**Diras1 (DIRAS family GTPase 1) in Rattus norvegicus**

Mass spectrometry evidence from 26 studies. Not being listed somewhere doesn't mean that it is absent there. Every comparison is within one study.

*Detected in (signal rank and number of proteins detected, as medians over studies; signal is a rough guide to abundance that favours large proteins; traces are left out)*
- trigeminal ganglion: rank 860 of 4800 (1 study)
- cerebral cortex: rank 900 of 3900 (1 study)
- brain: rank 1200 of 3000 (4 studies, 750 to 3300)
- nucleus accumbens: rank 1900 of 5900 (2 studies, 1500 to 2200)
- medial amygdala: rank 1700 of 4500 (1 study)
- hippocampus: rank 2000 of 5200 (6 studies, 1500 to 3100)
- spinal cord: rank 2300 of 6700 (2 studies, 850 to 3700)
- cerebellum molecular layer: rank 2100 of 5100 (1 study)
- neocortex: rank 1800 of 3300 (1 study)
- frontal cortex: rank 2400 of 5800 (2 studies, 2000 to 2800)
- cerebellar white matter: rank 2500 of 4900 (1 study)
- cultured neuronal cells: rank 3200 of 6300 (1 study)
- medial prefrontal cortex: rank 2900 of 4500 (1 study)
- neurointermediate lobe of pituitary: rank 4600 of 7400 (2 studies, 4500 to 4700)

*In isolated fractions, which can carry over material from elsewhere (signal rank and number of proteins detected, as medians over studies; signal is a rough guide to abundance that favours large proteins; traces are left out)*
- brain, synaptic vesicles: rank 920 of 3200 (1 study)
- frontal cortex, synaptosomes: rank 2000 of 6700 (1 study)

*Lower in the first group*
- thapsigargin 200 nM (16 h) vs untreated, in rat INS-1E insulinoma cells: 2x (n=2)
- thapsigargin 200 nM (24 h) vs untreated, in rat INS-1E insulinoma cells: 1.9x (n=2)

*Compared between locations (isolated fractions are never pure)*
- synaptic vesicle fraction vs synaptosome fraction, in Rattus norvegicus brain: 4.3x lower (n=3)
- brain vs liver, in Rattus norvegicus: quantified only in brain (n=3)